xseA – Exodeoxyribonuclease 7 large subunit in Streptococcus pyogenes

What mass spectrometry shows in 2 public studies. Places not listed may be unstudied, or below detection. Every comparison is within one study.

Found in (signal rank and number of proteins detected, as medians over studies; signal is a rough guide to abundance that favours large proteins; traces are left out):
- cultured cells [no. 660 of 1200 (2 studies, 650 to 680)]

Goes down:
- yebC deletion vs wild type, mid-logarithmic phase [Streptococcus pyogenes SF370 (M1 GAS) cells grown in THY medium]: 1.8x (n=3)
- yebC deletion vs yebC-complemented deletion strain, mid-logarithmic phase [Streptococcus pyogenes SF370 (M1 GAS) cells grown in THY medium]: 1.8x (n=3)